TINF2 Ubiquitin-like protein NEDD8, Macaca fascicularis

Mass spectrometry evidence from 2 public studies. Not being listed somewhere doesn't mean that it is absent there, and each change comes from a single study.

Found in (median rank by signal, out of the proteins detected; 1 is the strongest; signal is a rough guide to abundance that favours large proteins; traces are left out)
• cerebral cortex  rank 1200 of 5300 (1 study)
• spinal cord  rank 1600 of 5200 (1 study)

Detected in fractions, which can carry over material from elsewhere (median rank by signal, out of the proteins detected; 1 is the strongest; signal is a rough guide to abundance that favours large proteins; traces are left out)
• cerebral cortex, synaptosomes  rank 440 of 7900 (1 study)